**Danio rerio camk2b, calcium/calmodulin-dependent protein kinase**

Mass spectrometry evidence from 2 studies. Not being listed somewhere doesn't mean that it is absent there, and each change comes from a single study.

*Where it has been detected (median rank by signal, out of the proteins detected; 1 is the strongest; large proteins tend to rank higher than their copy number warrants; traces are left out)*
- telencephalon | rank 18 of 700 (1 study)
- tectum and habenula | rank 46 of 720 (1 study)
- medulla oblongata | rank 93 of 580 (1 study)
- embryo | rank 840 of 7700 (1 study)